Title: Rattus norvegicus Ren1 Renin

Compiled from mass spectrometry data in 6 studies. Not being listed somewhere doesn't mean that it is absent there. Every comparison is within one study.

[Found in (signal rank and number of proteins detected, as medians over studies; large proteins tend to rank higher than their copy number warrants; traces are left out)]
  glomerulus	no. 1700 of 6200 (1 study)
  kidney	no. 1900 of 6200 (4 studies, 1300 to 2600)
  kidney tubules	no. 2400 of 5900 (1 study)

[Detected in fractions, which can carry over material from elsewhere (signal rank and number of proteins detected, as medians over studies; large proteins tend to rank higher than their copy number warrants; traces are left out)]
  outer renal cortex, depleted of abundant proteins	no. 420 of 1500 (1 study)

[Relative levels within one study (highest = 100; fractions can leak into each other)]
  kidney 100

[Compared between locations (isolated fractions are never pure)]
  tubules vs glomeruli, after ex vivo perifusion [Rattus norvegicus]: 2.1x lower (n=3)
  lung vs kidney [Rattus norvegicus]: quantified only in kidney (n=4)
  testis vs kidney [Rattus norvegicus]: quantified only in kidney (n=4)